ATP5MG – ATP synthase subunit, Callithrix jacchus

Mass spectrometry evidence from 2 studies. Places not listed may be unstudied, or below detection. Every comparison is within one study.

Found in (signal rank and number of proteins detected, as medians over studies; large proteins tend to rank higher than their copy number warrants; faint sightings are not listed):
testicular peritubular cells | rank 940 of 2200 (1 study)
testis | rank 1300 of 2500 (1 study)

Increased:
immortalized marmoset testicular peritubular cells (iMKTPC) in culture; bleomycin (25 µg/ml, 24 h, analysed after 10 days) vs DMSO vehicle: 1.6-fold (n=4)